**Adenylosuccinate synthetase (purA) in Zymomonas mobilis**

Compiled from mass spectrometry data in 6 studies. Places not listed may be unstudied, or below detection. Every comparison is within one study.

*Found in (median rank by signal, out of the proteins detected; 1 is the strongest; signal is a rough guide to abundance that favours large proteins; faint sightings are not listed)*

- cultured cells [#130 of 1500 (6 studies, 110 to 170)]

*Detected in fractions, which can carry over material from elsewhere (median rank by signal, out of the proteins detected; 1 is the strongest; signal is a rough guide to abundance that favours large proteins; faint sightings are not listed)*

- cultured cells, culture medium [#150 of 1200 (1 study)]

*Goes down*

- cellobiose-adapted growth vs glucose growth, in extracellular fraction (culture supernatant) of Zymomonas mobilis ZM4 expressing Caulobacter crescentus glycosyl hydrolase GH3: 2.1× (n=3)
- aerobic vs anaerobic growth, rich medium, stationary phase, in Zymomonas mobilis ZM4 cells grown in rich medium with glucose: 1.5× (n=3)